Title: Staphylococcus aureus SAUSA300_1204, DNA-binding protein

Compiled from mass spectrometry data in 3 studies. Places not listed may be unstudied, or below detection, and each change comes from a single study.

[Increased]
- 16 h vs 3 h of growth — cells of Staphylococcus aureus USA300 LAC grown in TSB — 1.9x (n=4)

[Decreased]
- 6 µM L15 (5 h) vs DMSO — Staphylococcus aureus USA300 Lac (JE2) cells — 2x (n=4)
- growth on bovine serum vs growth on BHI — Staphylococcus aureus JE2 (MRSA) cultures grown on agar — 13x (n=5)
- growth in milk vs growth on BHI — Staphylococcus aureus JE2 (MRSA) cultures grown on agar — 28x (n=5)
- growth in milk vs growth on bovine serum — Staphylococcus aureus JE2 (MRSA) cultures grown on agar — 1.9x (n=5)